Title: Ddx52 – Probable ATP-dependent RNA helicase DDX52, Rattus norvegicus

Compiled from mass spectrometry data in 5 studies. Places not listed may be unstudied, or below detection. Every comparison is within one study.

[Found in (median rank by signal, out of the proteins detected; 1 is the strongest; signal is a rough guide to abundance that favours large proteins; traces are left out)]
R28 cells: rank 980 of 4200 (1 study)
heart primordium: rank 3700 of 7200 (1 study)
NR8383 cells: rank 3500 of 6000 (1 study)
INS-1E cells: rank 4800 of 10000 (1 study)
INS-1 cells: rank 3400 of 5000 (1 study)
primitive heart tube: rank 4400 of 7100 (1 study)

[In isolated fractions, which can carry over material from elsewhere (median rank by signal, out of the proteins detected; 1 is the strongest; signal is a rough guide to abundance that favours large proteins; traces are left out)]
INS-1E cells, nucleus: rank 1400 of 9300 (1 study)

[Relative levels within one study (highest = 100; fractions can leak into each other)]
fractions of INS-1E cells: nucleus 100, membranes 21, whole 11

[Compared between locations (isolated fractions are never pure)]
membrane fraction vs total lysate — Rattus norvegicus INS-1E cells — 1.5-fold higher (n=3)
nucleus vs total lysate — Rattus norvegicus INS-1E cells — 8.2-fold higher (n=3)